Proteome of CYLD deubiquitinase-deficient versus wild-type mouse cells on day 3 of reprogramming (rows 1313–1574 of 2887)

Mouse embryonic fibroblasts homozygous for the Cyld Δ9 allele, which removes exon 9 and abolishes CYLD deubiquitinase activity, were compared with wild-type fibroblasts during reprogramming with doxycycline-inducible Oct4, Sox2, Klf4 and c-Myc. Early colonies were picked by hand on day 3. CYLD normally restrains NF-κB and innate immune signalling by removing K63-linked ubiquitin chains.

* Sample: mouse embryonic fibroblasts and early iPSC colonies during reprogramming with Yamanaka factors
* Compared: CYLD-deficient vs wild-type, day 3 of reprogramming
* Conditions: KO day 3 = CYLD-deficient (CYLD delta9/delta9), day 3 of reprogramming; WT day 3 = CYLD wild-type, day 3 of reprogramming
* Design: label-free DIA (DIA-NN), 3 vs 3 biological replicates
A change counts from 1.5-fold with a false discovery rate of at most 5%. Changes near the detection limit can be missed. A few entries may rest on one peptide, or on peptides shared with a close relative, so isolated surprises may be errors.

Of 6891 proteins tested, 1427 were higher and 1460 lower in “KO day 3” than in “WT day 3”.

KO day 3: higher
gene_name	fold	same_direction_in
Glipr2	1.9-fold	3/3
Chsy1	1.9-fold	3/3
Mrpl49	1.9-fold	3/3
Dlat	1.9-fold	3/3
P3h1	1.9-fold	3/3
Acaa2	1.9-fold	3/3
Ptrh2	1.9-fold	3/3
Smpd2	1.9-fold	3/3
Acat1	1.9-fold	3/3
Acadm	1.9-fold	3/3
Sigmar1	1.9-fold	3/3
Kdm6a	1.9-fold	3/3
Mical2	1.9-fold	3/3
Hibadh	1.9-fold	3/3
Gatad1	1.9-fold	3/3
Cavin2	1.9-fold	3/3
Tmem35a	1.9-fold	3/3
Uqcrc1	1.9-fold	3/3
Nipsnap3b	1.9-fold	3/3
Eogt	1.9-fold	3/3
Uggt1	1.9-fold	3/3
Timp1	1.9-fold	3/3
Atp5f1c	1.9-fold	3/3
Tmem43	1.9-fold	3/3
Wdr75	1.9-fold	3/3
Mrpl17	1.9-fold	3/3
Aqp1	1.9-fold	3/3
Mau2	1.9-fold	3/3
Wls	1.9-fold	3/3
Plekhb2	1.9-fold	3/3
Fkbp10	1.9-fold	3/3
Gatb	1.9-fold	3/3
Bcat2	1.9-fold	3/3
Pitrm1	1.9-fold	3/3
Galnt2	1.9-fold	3/3
Zdhhc13	1.9-fold	3/3
Csnk1g1/Csnk1g2/Csnk1g3	1.9-fold	3/3
Cox7a2l	1.9-fold	3/3
Elovl4	1.9-fold	3/3
Atp6v1f	1.9-fold	3/3
Gfer	1.9-fold	3/3
Gxylt1	1.9-fold	3/3
Aldh1a1/Aldh2/Aldh1b1	1.9-fold	3/3
Mecp2	1.9-fold	3/3
Mrpl23	1.9-fold	3/3
Rpn2	1.9-fold	3/3
Jun/Junb/Jund	1.9-fold	3/3
Hccs	1.8-fold	3/3
Mrpl30	1.8-fold	3/3
Dad1	1.8-fold	3/3
Npc1	1.8-fold	3/3
Ephb3/Ephb4/Ephb2/…	1.8-fold	3/3
Erlin2	1.8-fold	3/3
Cnpy4	1.8-fold	3/3
Tmem230	1.8-fold	3/3
Atp5pf	1.8-fold	3/3
Arl14ep	1.8-fold	3/3
Vkorc1	1.8-fold	3/3
Mroh1	1.8-fold	3/3
Phb1	1.8-fold	3/3
Gpr176	1.8-fold	3/3
Pou5f1	1.8-fold	3/3
Asah1	1.8-fold	3/3
Vapb	1.8-fold	3/3
Gadd45gip1	1.8-fold	3/3
Antxr2	1.8-fold	3/3
Pgap1	1.8-fold	3/3
Slc25a5	1.8-fold	3/3
Sox2/Sox21	1.8-fold	3/3
Noct	1.8-fold	3/3
Glrx5	1.8-fold	3/3
Hgsnat	1.8-fold	3/3
Bsg	1.8-fold	3/3
Tmem115	1.8-fold	3/3
Adam15	1.8-fold	3/3
Synj2bp	1.8-fold	3/3
Sacm1l	1.8-fold	3/3
Txndc5	1.8-fold	3/3
Mrpl22	1.8-fold	3/3
Ptgs2	1.8-fold	3/3
Tp53	1.8-fold	3/3
Ube2j1	1.8-fold	3/3
Scamp3	1.8-fold	3/3
Diablo	1.8-fold	3/3
Arl6ip5	1.8-fold	3/3
Agpat3	1.8-fold	3/3
Gpd2	1.8-fold	3/3
Ptrh1	1.8-fold	3/3
Emc6	1.8-fold	3/3
Pbx3/Pbx2/Pbx1	1.8-fold	3/3
Atp5f1a	1.8-fold	3/3
Erp44	1.8-fold	3/3
Gpc1	1.8-fold	3/3
Poglut3	1.8-fold	3/3
Oxct1	1.8-fold	3/3
Rab24	1.8-fold	3/3
Pdha1	1.8-fold	3/3
Col4a1	1.8-fold	3/3
Mgp	1.8-fold	3/3
Cenpv	1.8-fold	3/3
Lman1	1.8-fold	3/3
Vmp1	1.8-fold	3/3
Fastkd5	1.8-fold	3/3
Akr1b7	1.8-fold	3/3
Banp	1.8-fold	3/3
Wdfy1	1.8-fold	3/3
Uqcc2	1.8-fold	3/3
Ptgs1	1.8-fold	3/3
Gnai3	1.8-fold	3/3
Mbd1	1.8-fold	3/3
Cdk17	1.8-fold	3/3
Rab2b	1.8-fold	3/3
Nup58	1.8-fold	3/3
Acad8	1.8-fold	3/3
Bcl2l13	1.8-fold	3/3
Slc25a12	1.8-fold	3/3
Gm2a	1.8-fold	3/3
Mrps2	1.8-fold	3/3
Mesd	1.8-fold	3/3
Scp2	1.8-fold	3/3
Calr	1.8-fold	3/3
Srsf9	1.8-fold	3/3
Sdf2	1.8-fold	3/3
P4hb	1.8-fold	3/3
Dtna	1.8-fold	3/3
Mafg/Mafk	1.8-fold	3/3
Atp11a/Atp11b	1.8-fold	3/3
Pvr	1.8-fold	3/3
Hsd17b12	1.8-fold	3/3
Tmem120a	1.8-fold	3/3
Sppl2a	1.8-fold	3/3

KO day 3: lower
gene_name	fold	same_direction_in
Gsto1	1.9-fold	3/3
Kif21b/Kif21a	1.9-fold	3/3
Dera	1.9-fold	3/3
Pls1	1.9-fold	3/3
Eml4	1.9-fold	3/3
Cd2ap	1.9-fold	3/3
Hip1r	1.9-fold	3/3
Chmp7	1.9-fold	3/3
Tbpl1	1.9-fold	3/3
G6pdx	1.9-fold	3/3
Fbxo22	1.9-fold	3/3
Grm1	1.9-fold	3/3
Gbe1	1.9-fold	3/3
Usp38	1.9-fold	3/3
Herc1	1.9-fold	3/3
Tdh	1.9-fold	3/3
Nqo2	1.9-fold	3/3
Zc2hc1a	1.9-fold	3/3
Qdpr	1.9-fold	3/3
Uchl3	1.9-fold	3/3
Thumpd3	1.9-fold	3/3
Trub1	1.9-fold	3/3
Commd2	1.9-fold	3/3
Prep	1.9-fold	3/3
Rps28	1.9-fold	3/3
Dtd1	1.9-fold	3/3
Chm	1.9-fold	3/3
Wdhd1	1.9-fold	3/3
Eml1	1.9-fold	3/3
Psmg1	1.9-fold	3/3
Ybx3	1.9-fold	3/3
Ubap2	1.9-fold	3/3
Gart	1.9-fold	3/3
Carm1	1.9-fold	3/3
Znf598	1.9-fold	3/3
Ankzf1	1.9-fold	3/3
Ttc39c	1.9-fold	3/3
Sbds	1.9-fold	3/3
Msh3	1.9-fold	3/3
Asap2	1.9-fold	3/3
Avil	1.9-fold	3/3
Naa25	1.9-fold	3/3
Elovl1	1.9-fold	3/3
Cluap1	1.9-fold	3/3
Pcmt1	1.9-fold	3/3
Aars1	1.9-fold	3/3
Ccdc88a	1.9-fold	3/3
Tars1	1.9-fold	3/3
Gpsm1/Gpsm2	1.9-fold	3/3
Ube2a	1.9-fold	3/3
Ampd3	1.9-fold	3/3
Eftud2/Eef2	1.9-fold	3/3
Spag9	1.9-fold	3/3
Usp8	1.9-fold	3/3
Cgnl1	1.9-fold	3/3
Rtf2	1.9-fold	3/3
Slk	1.9-fold	3/3
Riok2	1.9-fold	3/3
Pmm1/Pmm2	1.9-fold	3/3
RO60	1.9-fold	3/3
Tbcc	1.9-fold	3/3
Cyp2s1	1.9-fold	3/3
Acss2	1.9-fold	3/3
Rheb	1.9-fold	3/3
Ddah1	1.9-fold	3/3
Mapk9	1.9-fold	3/3
Ubac1	1.9-fold	3/3
Ngef	1.9-fold	3/3
Cnot2	1.9-fold	3/3
Fnta	1.9-fold	3/3
Nbeal2	1.9-fold	3/3
Necap2	1.9-fold	3/3
Fn3krp	1.9-fold	3/3
Ccdc92	1.9-fold	3/3
Rlig1	1.9-fold	3/3
Ywhaz/Ywhaq/Ywhab	1.9-fold	3/3
Man2c1	1.9-fold	3/3
Tsen34	1.9-fold	3/3
Phf23	1.9-fold	3/3
Ppp1r7	1.9-fold	3/3
Fgd5	1.9-fold	3/3
Map4	1.9-fold	3/3
Cops6	1.9-fold	3/3
Dicer1	1.9-fold	3/3
Mrtfa	1.9-fold	3/3
Srp19	1.9-fold	3/3
Shoc2	1.9-fold	3/3
Rcc2	1.9-fold	3/3
Nudcd1	1.9-fold	3/3
Lsm14a	1.9-fold	3/3
Dffa	1.9-fold	3/3
Rbsn	1.9-fold	3/3
Slc4a1ap	1.9-fold	3/3
Pgls	1.9-fold	3/3
Pold2	1.9-fold	3/3
Hspbp1	1.9-fold	3/3
Cand1	1.9-fold	3/3
Sh3bgrl	1.9-fold	3/3
Pin1	1.9-fold	3/3
Arfgap2	1.9-fold	3/3
Tarbp1	1.9-fold	3/3
Ube2e1/Ube2e3/Ube2e2	1.9-fold	3/3
Nudt4	1.9-fold	3/3
Cep85	1.9-fold	3/3
Gars1	1.9-fold	3/3
Pdcd10	1.9-fold	3/3
Mapre1	1.9-fold	3/3
Hmmr	1.9-fold	3/3
Traf3ip2	1.9-fold	3/3
Anxa5	1.9-fold	3/3
Gemin7	1.9-fold	3/3
Sec23b	1.9-fold	3/3
Rad51	1.9-fold	3/3
Nt5c	1.9-fold	3/3
Frem1	1.9-fold	2/2
Faf1	1.9-fold	3/3
Ccdc9	1.9-fold	3/3
Rexo2	1.9-fold	3/3
Clic4	1.9-fold	3/3
Srm	1.9-fold	3/3
Ppp4r3b	1.9-fold	3/3
Fnbp1	1.9-fold	3/3
Gripap1	1.9-fold	3/3
Ddhd2	1.9-fold	3/3
Trmt1	1.9-fold	3/3
Otud7b	1.9-fold	3/3
Ywhag	1.8-fold	3/3
Gpd1l	1.8-fold	3/3
Rprd1a	1.8-fold	3/3
Tpmt	1.8-fold	3/3
Fiz1	1.8-fold	3/3